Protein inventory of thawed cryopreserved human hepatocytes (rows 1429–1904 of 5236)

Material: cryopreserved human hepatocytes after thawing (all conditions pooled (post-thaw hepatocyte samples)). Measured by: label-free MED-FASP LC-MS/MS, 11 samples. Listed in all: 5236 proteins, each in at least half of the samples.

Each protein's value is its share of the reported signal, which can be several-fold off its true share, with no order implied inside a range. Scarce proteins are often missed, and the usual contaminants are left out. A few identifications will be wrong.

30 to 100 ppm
gene,accession
AARS2,Q5JTZ9
ABCB10,Q9NRK6
ABHD11,Q8NFV4
ABHD16A,O95870
ABHD6,Q9BV23
ABL2,P42684
ACACA,Q13085
ACAD8,Q9UKU7
ACAT1,E9PKF3
ACBD3,Q9H3P7
ACBD4,Q8NC06
ACLY,P53396
ACOT8,O14734
ADI1,Q9BV57
AGMO,Q6ZNB7
AKAP12,Q02952
AKAP13,Q12802
ALCAM,Q13740
ALDH16A1,Q8IZ83
ALDH1A2,O94788
ALYREF,Q86V81
AMBP,P02760
ANXA9,O76027
AP1G1,O43747
AP1M1,Q9BXS5
AP2S1,P53680
AP3D1,O14617
APOA4,P06727
APOH,P02749
ARF5,P84085
ARGLU1,Q9NWB6
ARL1,P40616
ARL6IP5,O75915
ARL8B,Q9NVJ2
ARPC1A,Q92747
ARPC3,O15145
ARSA,P15289
ARSD,P51689
ASCC3,Q8N3C0
ASMTL,O95671
ATAD1,Q8NBU5
ATP11C,Q8NB49
ATP13A1,Q9HD20
ATP6V1B2,P21281
ATPAF1,Q5TC12
ATPAF2,Q8N5M1
AUH,Q13825
AUP1,Q9Y679
BANF1,O75531
BDH2,Q9BUT1
BPNT1,O95861
C1S,P09871
C4BPA,P04003
C5,P01031
C9,P02748
CAPN1,P07384
CAPZA1,P52907
CARHSP1,Q9Y2V2
CARS2,Q9HA77
CASK,O14936
CCAR1,Q8IX12
CD14,P08571
CDC42BPB,Q9Y5S2
CDH1,P12830
CERS4,Q9HA82
CES3,Q6UWW8
CFB,P00751
CHCHD4,Q8N4Q1
CHD4,Q14839
CLCC1,Q96S66
CLDN1,O95832
CLIP1,P30622
CLUH,O75153
COL1A2,P08123
COL6A3,P12111
COLGALT1,Q8NBJ5
COQ3,Q9NZJ6
COQ7,Q99807
COX20,Q5RI15
CPPED1,Q9BRF8
CPSF7,Q8N684
CPVL,Q9H3G5
CROT,Q9UKG9
CSDE1,O75534
CSNK1A1,P48729
CSTB,P04080
CTSC,P53634
CTSG,P08311
CTSH,P09668
CXADR,P78310
CYP2J2,P51589
CYP4V2,Q6ZWL3
CYP7B1,O75881
DAG1,Q14118
DCAKD,Q8WVC6
DCTN2,Q13561
DDX18,Q9NVP1
DDX21,Q9NR30
DDX5,P17844
DEK,P35659
DGAT1,O75907
DHODH,Q02127
DHRS7B,Q6IAN0
DLG1,Q12959
DMD,P11532
DNAH3,Q8TD57
DNAJA1,P31689
DNM1L,O00429
DNM2,P50570
DPP3,Q9NY33
DTX3L,Q8TDB6
DYM,Q7RTS9
DYNC1I2,Q13409
DYSF,O75923
EARS2,Q5JPH6
EDF1,O60869
EFHD1,Q9BUP0
EIF2S2,P20042
EIF3F,O00303
EIF3H,O15372
EIF3I,Q13347
EIF3J,O75822
EIF3M,Q7L2H7
EIF4G2,P78344
EIF5A,P63241
ELMOD2,Q8IZ81
ELOB,Q15370
ELOVL5,Q9NYP7
EPB41,P11171
EPS8L2,Q9H6S3
ERGIC3,Q9Y282
ESYT2,A0FGR8
ETFRF1,Q6IPR1
F12,P00748
FAAH,O00519
FAF2,Q96CS3
FAM136A,Q96C01
FAM83H,Q6ZRV2
FARSB,Q9NSD9
FKBP4,Q02790
FMR1,Q06787
FN3K,Q9H479
GALNT2,Q10471
GALT,P07902
GARS1,P41250
GART,P22102
GCAT,O75600
GCKR,Q14397
GCSH,P23434
GJB1,P08034
GK/GK3,P32189
GLRX3,O76003
GLUD2,P49448
GMPPA,Q96IJ6
GNAQ,P50148
GNG5,P63218
GNPAT,O15228
GOLGA2,Q08379
GORASP2,Q9H8Y8
GPHN,Q9NQX3
GPX4,P36969
GRAMD4,Q6IC98
GTPBP4,Q9BZE4
H1-5,P16401
HACD2,Q6Y1H2
HBD,P02042
HCFC1,P51610
HGS,O14964
HIP1R,O75146
HNRNPH2,P55795
HSCB,Q8IWL3
HSD17B7,P56937
HSD3B7,Q9H2F3
HSPA6,P17066
HUWE1,Q7Z6Z7
ICAM1,P05362
IDE,P14735
IDH3G,P51553
IGF2R,P11717
IGHG1,P01857
ILK,Q13418
IMPDH2,P12268
INF2,Q27J81
ISG15,P05161
ITIH2,P19823
ITPRID2,P28290
IYD,Q6PHW0
JAGN1,Q8N5M9
KYAT3,Q6YP21
LAD1,O00515
LAMB2,P55268
LARP4,Q71RC2
LARS2,Q15031
LBR,Q14739
LETMD1,Q6P1Q0
LIMA1,Q9UHB6
LIN7C,Q9NUP9
LMF2,Q9BU23
LONP2,Q86WA8
LRBA,P50851
LRRFIP1,Q32MZ4
LTF,P02788
LYRM4,Q9HD34
MAIP1,Q8WWC4
MAL2,Q969L2
MAN2B1,O00754
MARS1,P56192
MAT2B,Q9NZL9
MCFD2,Q8NI22
MECR,Q9BV79
MFN2,O95140
MGAT1,P26572
MGLL,Q99685
MIF,P14174
MIPEP,Q99797
MME,P08473
MPDZ,O75970
MRPL1,Q9BYD6
MRPL19,P49406
MRPL3,P09001
MRPL37,Q9BZE1
MRPL38,Q96DV4
MRPL39,Q9NYK5
MRPL49,Q13405
MRPS25,P82663
MRPS27,Q92552
MRPS34,P82930
MRPS6,P82932
MT-CYB,P00156
MT-ND1,P03886
MT-ND2,P03891
MTRES1,Q9P0P8
MTREX,P42285
MVD,P53602
MYO6,Q9UM54
MYORG,Q6NSJ0
NACA,E9PAV3
NAGA,P17050
NAGLU,P54802
NANS,Q9NR45
NARS2,Q96I59
NAT10,Q9H0A0
NAXD,Q8IW45
NDRG1,Q92597
NDST1,P52848
NDUFAF2,Q8N183
NDUFB11,Q9NX14
NDUFB3,O43676
NDUFB6,O95139
NDUFB8,O95169
NDUFS6,O75380
NFIA,Q12857
NIT1,Q86X76
NOP2,P46087
NPEPPS,P55786
NSUN2,Q08J23
NUBPL,Q8TB37
NUDC,Q9Y266
NUDT21,O43809
NUDT5,Q9UKK9
NUP107,P57740
NUP155,O75694
NUP205,Q92621
NUP93,Q8N1F7
NUP98,P52948
OAS1,P00973
OLA1,Q9NTK5
OPA3,Q9H6K4
OS9,Q13438
OXSM,Q9NWU1
P4HA1,P13674
PALS2,Q9NZW5
PCK1,P35558
PCYT1A,P49585
PDAP1,Q13442
PDF,Q9HBH1
PDLIM1,O00151
PDLIM2,Q96JY6
PDS5A,Q29RF7
PDXK,O00764
PDXP,Q96GD0
PFKFB1,P16118
PGM2,Q96G03
PLCG2,P16885
PLEKHA6,Q9Y2H5
PLEKHA7,Q6IQ23
PLG,P00747
PLIN1,O60240
PLRG1,O43660
PLXNB2,O15031
PMVK,Q15126
PNPLA6,Q8IY17
POFUT1,Q9H488
POLR2E,P19388
PREB,Q9HCU5
PRKCA,P17252
PRMT1,Q99873
PRMT5,O14744
PRPF3,O43395
PRPF40A,O75400
PRPF6,O94906
PSMA2,P25787
PSMD7,P51665
PSMD8,P48556
PSPC1,Q8WXF1
PTCD3,Q96EY7
PTGES3,Q15185
PTGFRN,Q9P2B2
PTGR3,Q8N4Q0
PTPN1,P18031
PTRH2,Q9Y3E5
PUF60,Q9UHX1
RAB21,Q9UL25
RAB32,Q13637
RAB43,Q86YS6
RAC1,P63000
RAD50,Q92878
RAI14,Q9P0K7
RBM25,P49756
RBM39,Q14498
RBP4,P02753
RCC1,P18754
RDH14,Q9HBH5
RHOT2,Q8IXI1
RMDN1,Q96DB5
RMND1,Q9NWS8
RNPEP,Q9H4A4
RPL30,P62888
RPS15,P62841
RPS27L,Q71UM5
RPS4Y1,P22090
RSF1,Q96T23
RSL1D1,O76021
RTRAF,Q9Y224
RUVBL1,Q9Y265
RUVBL2,Q9Y230
S100A10,P60903
SAA2,P0DJI9
SAP18,O00422
SARNP,P82979
SARS2,Q9NP81
SART1,O43290
SCRN2,Q96FV2
SDF2L1,Q9HCN8
SDSL,Q96GA7
SEC11C,Q9BY50
SEC23IP,Q9Y6Y8
SEC24A,O95486
SEC24B,O95487
SEC62,Q99442
SELENOF,O60613
SELENOO,Q9BVL4
SEPHS2,Q99611
SEPSECS,Q9HD40
SEPTIN11,Q9NVA2
SEPTIN2,Q15019
SERPINB1,P30740
SERPINE1,P05121
SF1,Q15637
SF3A2,Q15428
SF3A3,Q12874
SFXN3,Q9BWM7
SFXN4,Q6P4A7
SH3BGRL2,Q9UJC5
SIRT3,Q9NTG7
SIRT5,Q9NXA8
SLC13A5,Q86YT5
SLC16A2,P36021
SLC22A7,Q9Y694
SLC22A9,Q8IVM8
SLC25A25,Q6KCM7
SLC26A1,Q9H2B4
SLC27A3,Q5K4L6
SLC29A1,Q99808
SLC30A1,Q9Y6M5
SLC30A7,Q8NEW0
SLC30A9,Q6PML9
SLC35D1,Q9NTN3
SLTM,Q9NWH9
SMARCD2,Q92925
SNRPD3,P62318
SNRPE,P62304
SNRPF,P62306
SNRPG/SNRPGP15,P62308
SNU13,P55769
SNX2,O60749
SNX5,Q9Y5X3
SON,P18583
SPCS1,Q9Y6A9
SPEN,Q96T58
SPG7,Q9UQ90
SQSTM1,Q13501
SRCIN1,Q9C0H9
SRP14,P37108
SRP9,P49458
SRSF6,Q13247
STARD10,Q9Y365
STRAP,Q9Y3F4
STX5,Q13190
SUB1,P53999
SUGCT,Q9HAC7
SUMF2,Q8NBJ7
SUMO2/SUMO4,P61956
SUPT16H,Q9Y5B9
SUPV3L1,Q8IYB8
SURF1,Q15526
TAGLN2,P37802
TAPT1,Q6NXT6
TARDBP,Q13148
TBRG4,Q969Z0
TCERG1,O14776
TDRD15,B5MCY1
TFB2M,Q9H5Q4
TFG,Q92734
TFRC,P02786
TGOLN2,O43493
TIMM50,Q3ZCQ8
TIMM8A,O60220
TIMM8B,Q9Y5J9
TIMMDC1,Q9NPL8
TLCD4,Q96MV1
TM9SF2,Q99805
TM9SF3,Q9HD45
TMED1,Q13445
TMED7/TICAM2,Q9Y3B3
TMEM120A,Q9BXJ8
TMEM14C,Q9P0S9
TMEM214,Q6NUQ4
TMEM256,Q8N2U0
TMEM41B,Q5BJD5
TMEM43,Q9BTV4
TMEM70,Q9BUB7
TNS1,Q9HBL0
TOLLIP,Q9H0E2
TOM1,O60784
TOMM22,Q9NS69
TOMM5,Q8N4H5
TOP2B,Q02880
TOR1A,O14656
TPMT,P51580
TPST2,O60704
TPT1,P13693
TSFM,P43897
TTLL12,Q14166
TTN,Q8WZ42
TTPA,P49638
TTR,P02766
TUBA4A,P68366
TWF1,Q12792
TXLNA,P40222
TXNDC12,O95881
TXNDC17,Q9BRA2
U2AF1,Q01081
U2SURP,O15042
UBE2L3,P68036
UBE2V1,Q13404
UBE4A,Q14139
UBR4,Q5T4S7
UFM1,P61960
UFSP2,Q9NUQ7
UPF1,Q92900
UQCRQ,O14949
USP14,P54578
USP7,Q93009
USP9X,Q93008
VARS2,Q5ST30
VIM,P08670
VPS13A,Q96RL7
VPS29,Q9UBQ0
XPO1,O14980
XRN2,Q9H0D6
XYLB,O75191
YARS1,P54577
YIF1A,O95070
YWHAH,Q04917
ZFR,Q96KR1